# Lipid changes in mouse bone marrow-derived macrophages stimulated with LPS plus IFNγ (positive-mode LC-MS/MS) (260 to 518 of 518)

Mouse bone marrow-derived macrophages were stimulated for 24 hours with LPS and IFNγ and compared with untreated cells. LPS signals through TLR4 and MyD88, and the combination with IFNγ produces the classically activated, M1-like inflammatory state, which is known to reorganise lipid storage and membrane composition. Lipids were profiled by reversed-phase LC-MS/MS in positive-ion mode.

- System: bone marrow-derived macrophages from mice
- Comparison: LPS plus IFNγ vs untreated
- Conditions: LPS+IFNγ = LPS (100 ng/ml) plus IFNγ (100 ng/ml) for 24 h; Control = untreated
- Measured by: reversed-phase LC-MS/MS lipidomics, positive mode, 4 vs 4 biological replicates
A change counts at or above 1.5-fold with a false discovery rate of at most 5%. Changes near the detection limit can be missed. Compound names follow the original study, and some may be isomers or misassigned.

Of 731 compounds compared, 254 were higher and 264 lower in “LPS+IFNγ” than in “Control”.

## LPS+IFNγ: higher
- PE 16:1_20:4; 3.4×, 4/4 agree
- PE 17:0_18:1; 3.4×, 4/4 agree
- PE 14:0_20:4; 3.4×, 4/4 agree
- TG 14:0_20:3_22:6; 3.4×, 4/4 agree
- TG 18:2_18:2_22:6; 3.4×, 4/4 agree
- PC 19:1_18:1; 3.3×, 4/4 agree
- TG 18:0_18:1_22:4; 3.3×, 4/4 agree
- PC 14:0_20:4; 3.3×, 4/4 agree
- PS 16:0_18:2; 3.3×, 4/4 agree
- PS 16:0_14:0; 3.3×, 4/4 agree
- TG 20:0_18:1_22:4; 3.3×, 4/4 agree
- TG 18:1_18:2_22:1; 3.2×, 4/4 agree
- TG 18:0_18:1_22:3; 3.2×, 4/4 agree
- PS 16:0_20:3; 3.2×, 4/4 agree
- PC 15:0_18:1; 3.2×, 4/4 agree
- TG 18:0_20:0_20:4; 3.2×, 4/4 agree
- CAR 15:0; 3.1×, 4/4 agree
- Cer 18:0;O2/24:0; 3.1×, 4/4 agree
- TG 18:0_18:0_22:6; 3.1×, 4/4 agree
- SM 42:0;O2; 3×, 4/4 agree
- PS 18:1_22:6; 3×, 4/4 agree
- PC 19:1_21:1; 3×, 4/4 agree
- PE 18:0_16:1; 2.9×, 4/4 agree
- TG 18:1_20:4_22:6; 2.9×, 4/4 agree
- DG 16:0_18:1; 2.9×, 4/4 agree
- PC 17:0_18:1; 2.9×, 4/4 agree
- PC 16:0_18:2; 2.9×, 4/4 agree
- TG 18:0_16:0_18:0; 2.8×, 4/4 agree
- Cer 17:0;O/24:1; 2.8×, 4/4 agree
- TG 18:0_16:0_20:4; 2.8×, 4/4 agree
- PS 18:1_22:4; 2.8×, 4/4 agree
- PE 18:1_22:6; 2.7×, 4/4 agree
- PE 22:2_20:4; 2.7×, 4/4 agree
- PS 17:0_18:2; 2.7×, 4/4 agree
- Cer 18:0;O2/24:0;O; 2.7×, 4/4 agree
- TG 18:0_22:5_22:6; 2.7×, 4/4 agree
- PE 17:0_22:6; 2.7×, 4/4 agree
- SM 42:1;O2; 2.7×, 4/4 agree
- CAR 19:1; 2.7×, 4/4 agree
- SM 40:1;O2; 2.6×, 4/4 agree
- PC 18:1_18:1; 2.6×, 4/4 agree
- PC O-20:3_18:0; 2.6×, 4/4 agree
- TG 16:0_14:0_17:0; 2.6×, 4/4 agree
- SM 41:1;O2; 2.6×, 4/4 agree
- TG 18:1_22:5_22:5; 2.6×, 4/4 agree
- PE 18:0_22:3; 2.6×, 4/4 agree
- TG 18:1_20:3_20:4; 2.6×, 4/4 agree
- TG 18:1_20:4_22:5; 2.6×, 4/4 agree
- PS 17:0_22:6; 2.5×, 4/4 agree
- SM 35:0;O2; 2.5×, 4/4 agree
- CAR 18:2; 2.5×, 4/4 agree
- CAR 18:0; 2.5×, 4/4 agree
- Cer 18:0;O2/24:1; 2.5×, 4/4 agree
- PC 20:2_22:4; 2.5×, 4/4 agree
- PE 20:1_22:2; 2.5×, 4/4 agree
- PC 15:0_22:6; 2.4×, 4/4 agree
- TG 18:0_16:0_22:4; 2.4×, 4/4 agree
- TG 16:0_16:0_20:4; 2.4×, 4/4 agree
- TG O-16:0_16:0_22:6; 2.4×, 4/4 agree
- PC 20:0_22:4; 2.4×, 4/4 agree
- PC 15:0_16:1; 2.4×, 4/4 agree
- PC 18:1_18:2; 2.4×, 4/4 agree
- PC 20:5_18:2; 2.3×, 4/4 agree
- TG 20:3_18:2_20:3; 2.3×, 4/4 agree
- PC 20:4_21:1; 2.3×, 4/4 agree
- PS 18:1_18:1; 2.3×, 4/4 agree
- Cer 18:0;O2/24:2; 2.3×, 4/4 agree
- SM 41:0;O2; 2.3×, 4/4 agree
- PC 19:1_23:0; 2.3×, 4/4 agree
- PC 18:0_18:2; 2.3×, 4/4 agree
- TG 16:0_20:4_20:4; 2.3×, 4/4 agree
- PS 18:1_22:5; 2.2×, 4/4 agree
- PC 14:0_22:4; 2.2×, 4/4 agree
- TG 16:0_20:3_22:6; 2.2×, 4/4 agree
- TG 18:1_22:6_24:1; 2.2×, 4/4 agree
- PC 14:0_16:0; 2.1×, 4/4 agree
- TG 12:0_14:0_14:0; 2.1×, 4/4 agree
- PE 18:0_18:1; 2.1×, 4/4 agree
- PE P-18:0_22:1; 2.1×, 4/4 agree
- PE 18:0_20:3; 2.1×, 4/4 agree
- Cer 18:0;O2/22:0; 2.1×, 4/4 agree
- PC 19:1_16:0; 2×, 4/4 agree
- SM 38:0;O2; 2×, 4/4 agree
- PE 18:1_20:4; 2×, 4/4 agree
- PS 16:0_22:6; 2×, 4/4 agree
- TG 18:1e_16:0_18:1; 2×, 4/4 agree
- SM 33:0;O2; 2×, 4/4 agree
- TG 18:1_20:4_20:4; 1.9×, 4/4 agree
- TG 18:1_22:4_22:6; 1.9×, 4/4 agree
- TG 18:0_16:0_19:0; 1.9×, 4/4 agree
- PE P-18:2_22:6; 1.9×, 4/4 agree
- Cer 18:1;O/22:0; 1.8×, 4/4 agree
- SM 20:0;O2/20:0; 1.8×, 4/4 agree
- TG 18:0_20:4_22:6; 1.8×, 4/4 agree
- TG 16:0_20:4_24:1; 1.8×, 4/4 agree
- PC 18:1_22:3; 1.8×, 4/4 agree
- SM 40:1;O3; 1.8×, 4/4 agree
- PC 18:1_20:2; 1.8×, 4/4 agree
- PC O-18:2_19:1; 1.8×, 4/4 agree
- PE 18:0_22:6; 1.7×, 4/4 agree
- SM 44:3;O2; 1.7×, 4/4 agree
- TG 18:0_18:0_22:4; 1.7×, 4/4 agree
- SM 32:0;O2; 1.7×, 4/4 agree
- PE P-16:0_20:3; 1.7×, 4/4 agree
- SM 17:1;O2/18:1; 1.7×, 4/4 agree
- PE O-16:1_20:3; 1.7×, 4/4 agree
- PE O-20:2_22:5; 1.7×, 4/4 agree
- PE 18:0_22:5; 1.7×, 4/4 agree
- TG O-16:0_18:1_22:6; 1.7×, 4/4 agree
- TG 18:1_22:4_22:5; 1.6×, 4/4 agree
- TG 16:0_22:4_22:6; 1.6×, 4/4 agree
- SM 43:2;O2; 1.6×, 4/4 agree
- PS 18:0_18:2; 1.6×, 4/4 agree
- PC 20:0_20:3; 1.6×, 4/4 agree
- PC 20:0_22:5; 1.6×, 4/4 agree
- PE 18:0_22:4; 1.6×, 4/4 agree
- PE O-18:1_20:2 or PE P-18:0_20:2; 1.6×, 4/4 agree
- TG 18:1e_16:0_16:0; 1.6×, 4/4 agree
- PE O-18:1_18:2; 1.6×, 4/4 agree
- PE P-16:0_20:5; 1.6×, 4/4 agree
- PE P-18:1_15:0; 1.5×, 4/4 agree
- PE O-18:0_20:3; 1.5×, 4/4 agree
- PE P-16:0_18:1; 1.5×, 4/4 agree
- PS 16:0_22:5; 1.5×, 4/4 agree

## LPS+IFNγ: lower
- LSM 23:2;O2; 3.1×, 4/4 agree
- PC O-18:0_20:4; 3.1×, 4/4 agree
- SM 36:3;O2; 3.1×, 4/4 agree
- LPC 22:3; 3×, 4/4 agree
- Cer 34:1;O2; 3×, 4/4 agree
- PC 18:4_18:1; 2.9×, 4/4 agree
- PC O-18:1_22:6; 2.9×, 4/4 agree
- PC 22:4_20:4; 2.9×, 4/4 agree
- PC O-20:0_22:4; 2.9×, 4/4 agree
- PC O-18:0_16:0; 2.9×, 4/4 agree
- Cer 18:1;O2/20:0; 2.9×, 4/4 agree
- TG O-16:0_18:0_22:4; 2.8×, 4/4 agree
- Cer 18:0;O3/20:0; 2.8×, 4/4 agree
- LPC O-20:1; 2.8×, 4/4 agree
- PC O-20:4_18:1; 2.8×, 4/4 agree
- TG O-16:0_20:4_22:4; 2.8×, 4/4 agree
- PC O-16:2_22:5; 2.8×, 4/4 agree
- SM 35:4;O2; 2.7×, 4/4 agree
- Cer 18:0;O/18:0; 2.7×, 4/4 agree
- PC 20:5_22:4; 2.7×, 4/4 agree
- SM 38:3;O3; 2.7×, 4/4 agree
- Cer 42:2;O2; 2.7×, 4/4 agree
- PS 18:1_24:0; 2.6×, 4/4 agree
- PC O-20:3_22:4; 2.6×, 4/4 agree
- SM 18:1;O2/21:1; 2.6×, 4/4 agree
- Cer 18:0;O/24:1; 2.6×, 4/4 agree
- CE 18:1; 2.6×, 4/4 agree
- SM 32:2;O2; 2.5×, 4/4 agree
- PE O-18:0_22:4; 2.5×, 4/4 agree
- SM 18:1;O2/19:0; 2.5×, 4/4 agree
- SM 36:2;O2; 2.5×, 4/4 agree
- Cer 18:1;O2/22:1; 2.5×, 4/4 agree
- PC 18:0_22:6; 2.5×, 4/4 agree
- PC O-18:3_21:1; 2.5×, 4/4 agree
- PC O-18:1_15:0; 2.5×, 4/4 agree
- Cer 41:1;O3 or Cer 18:0;O3/23:1; 2.5×, 4/4 agree
- Cer 17:1;O2/22:0; 2.5×, 4/4 agree
- TG O-20:0_16:0_22:5; 2.4×, 4/4 agree
- Cer 18:0;O/23:0; 2.4×, 4/4 agree
- Cer 18:1;O3/23:1; 2.4×, 4/4 agree
- CE 20:2; 2.4×, 4/4 agree
- SM 18:1;O2/21:0; 2.4×, 4/4 agree
- Cer 18:0;O3/17:0; 2.4×, 4/4 agree
- Cer 18:1;O2/17:0; 2.4×, 4/4 agree
- PE 22:5_20:4; 2.4×, 4/4 agree
- Cer 18:1;O2/23:1; 2.3×, 4/4 agree
- Cer 18:0;O3/22:0; 2.3×, 4/4 agree
- Cer 17:0;O3/22:0; 2.3×, 4/4 agree
- Cer 15:1;O2/15:0; 2.3×, 4/4 agree
- SM 41:4;O2; 2.3×, 4/4 agree
- SM 33:2;O2; 2.3×, 4/4 agree
- Cer 17:1;O/24:0;O; 2.3×, 4/4 agree
- TG 22:4_20:4_22:4; 2.2×, 4/4 agree
- TG O-18:0_18:1_22:5; 2.2×, 4/4 agree
- SM 18:1;O3/16:1; 2.2×, 4/4 agree
- PC O-18:2_22:4; 2.2×, 4/4 agree
- PC O-18:1_22:4; 2.2×, 4/4 agree
- Cer 18:2;O2/22:0; 2.2×, 4/4 agree
- Cer 18:0;O3/24:1; 2.2×, 4/4 agree
- PC 22:3_20:4; 2.2×, 4/4 agree
- PC 16:0_20:4; 2.2×, 4/4 agree
- PC 16:0_20:3; 2.2×, 4/4 agree
- SM 18:1;O2/24:3; 2.1×, 4/4 agree
- HexCer 18:1;O2/24:0; 2.1×, 4/4 agree
- Cer 18:1;O3/22:0; 2.1×, 4/4 agree
- Cer 18:1;O3/24:0; 2.1×, 4/4 agree
- PC O-20:3_18:1; 2.1×, 4/4 agree
- LPC 22:0; 2.1×, 4/4 agree
- PS 18:1_24:1; 2×, 4/4 agree
- PE P-20:0_22:5; 2×, 4/4 agree
- Cer 18:0;O/25:1; 2×, 4/4 agree
- Cer 18:1;O2/24:1; 2×, 4/4 agree
- Cer 18:0;O3/23:0; 2×, 4/4 agree
- Cer 17:1;O/24:1 or Cer 18:1;O2/23:0; 2×, 4/4 agree
- SM 18:1;O2/13:0; 2×, 4/4 agree
- SM 20:1;O2/18:1; 2×, 4/4 agree
- TG O-16:0_18:0_22:5; 1.9×, 4/4 agree
- Cer 18:0;O3/16:1; 1.9×, 4/4 agree
- Cer 42:2;O; 1.9×, 4/4 agree
- PS 18:0_16:0; 1.9×, 4/4 agree
- Cer 18:0;O3/24:0; 1.9×, 4/4 agree
- PC 18:1_20:3; 1.9×, 4/4 agree
- SM 42:4;O3; 1.9×, 4/4 agree
- Cer 18:1;O2/22:0; 1.9×, 4/4 agree
- LPC 24:1; 1.9×, 4/4 agree
- PC 16:0_16:0; 1.9×, 4/4 agree
- Cer 18:0;O/20:0; 1.9×, 4/4 agree
- PE P-18:0_24:1; 1.9×, 4/4 agree
- SM 44:4;O2; 1.9×, 4/4 agree
- Hex2Cer 18:1;O2/24:1; 1.8×, 4/4 agree
- PC O-16:2_18:0; 1.8×, 4/4 agree
- SM 30:1;O2; 1.8×, 4/4 agree
- SM 37:2;O2; 1.8×, 4/4 agree
- Cer 18:0;O/24:0; 1.8×, 4/4 agree
- Cer 18:1;O2/22:2; 1.8×, 4/4 agree
- PC O-20:1_22:4; 1.8×, 4/4 agree
- PC O-14:1_20:4; 1.8×, 4/4 agree
- Cer 17:1;O2/24:0; 1.8×, 4/4 agree
- Cer 20:0;O3/24:1; 1.8×, 4/4 agree
- PE O-18:2_24:2; 1.8×, 4/4 agree
- PS 16:0_22:4; 1.8×, 4/4 agree
- Cer 18:0;O3/24:2; 1.8×, 4/4 agree
- Cer 39:1;O; 1.7×, 4/4 agree
- Cer 18:1;O2/16:1; 1.7×, 4/4 agree
- Cer 20:0;O2/24:0; 1.7×, 4/4 agree
- PE P-20:0_22:6; 1.7×, 4/4 agree
- Cer 18:1;O2/24:0; 1.7×, 4/4 agree
- Hex2Cer 18:1;O2/22:0; 1.7×, 4/4 agree
- SM 41:3;O2; 1.7×, 4/4 agree
- PC O-16:1_17:0; 1.7×, 4/4 agree
- HexCer 18:0;O3/24:1; 1.7×, 4/4 agree
- PC 16:0_22:6; 1.7×, 4/4 agree
- Cer 20:1;O2/24:1; 1.7×, 4/4 agree
- Cer 18:0;O/22:0; 1.7×, 4/4 agree
- Cer 41:2;O; 1.7×, 4/4 agree
- PC O-18:1_16:0; 1.7×, 4/4 agree
- Cer 18:1;O2/24:2; 1.7×, 4/4 agree
- HexCer 18:0;O3/24:0; 1.7×, 4/4 agree
- PS 20:0_22:5; 1.7×, 4/4 agree
- SM 35:2;O3; 1.7×, 4/4 agree
- PC O-12:0_20:4; 1.7×, 4/4 agree
- LPC 24:2; 1.6×, 4/4 agree
- Cer 42:1;O3; 1.6×, 4/4 agree
- PC 16:0_22:4; 1.6×, 4/4 agree
- Cer 18:0;O/23:1; 1.6×, 4/4 agree
- SM 34:3;O2; 1.6×, 4/4 agree
- SM 39:0;O2; 1.6×, 4/4 agree
- DG 16:0_22:4; 1.6×, 4/4 agree
- SM 19:1;O2/24:3; 1.6×, 4/4 agree
- PE O-18:0_20:4; 1.6×, 4/4 agree
- PE O-16:1_20:4; 1.6×, 4/4 agree
- PC 16:0_18:3; 1.6×, 4/4 agree
- TG O-16:0_18:0_20:4; 1.6×, 4/4 agree
- PC O-18:2_20:1; 1.5×, 4/4 agree
- SM 32:1;O3; 1.5×, 4/4 agree